ypfH – Esterase YpfH, Escherichia coli [P76561]

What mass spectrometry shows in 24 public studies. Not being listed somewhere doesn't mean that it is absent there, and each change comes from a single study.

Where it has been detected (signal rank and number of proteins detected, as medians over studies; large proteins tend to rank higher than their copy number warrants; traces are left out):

  cultured cells (Escherichia coli with Escherichia phage hildybeyeler) — no. 1300 of 2400 (1 study)
  cultured cells — no. 1300 of 2300 (16 studies, middle half 1000 to 1500)
  biofilm — no. 1400 of 2400 (1 study)
  cultured cells (Escherichia coli with Escherichia virus T7) — no. 1800 of 2700 (1 study)

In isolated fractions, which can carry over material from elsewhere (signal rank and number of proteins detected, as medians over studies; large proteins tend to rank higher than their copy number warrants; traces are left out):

  cultured cells, insoluble fraction — no. 610 of 2200 (1 study)

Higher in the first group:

  Escherichia coli K-12 DH5α cells grown in M9LB medium | early stationary phase vs exponential phase | 1.8-fold (n=3)

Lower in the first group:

  Escherichia coli K-12 MG1655 cells grown in MOPS glucose minimal medium | aerobic vs anaerobic growth, wild type | 1.9-fold (n=3)
  Escherichia coli K-12 cells growing in LB | 90 min outgrowth vs stationary phase (0 min) | quantified only in 0 min (n=2)
  Escherichia coli K-12 MG1655 cells grown in Gutnick minimal medium and nitrogen-starved for 24 h | hfq deletion vs wild type | 1.6-fold (n=3)
  engineered formatotrophic Escherichia coli K4 strains carrying the mevalonate pathway plasmid | evolved K4Me2 vs K4e parental strain, during mevalonate production | 5.4-fold (n=4)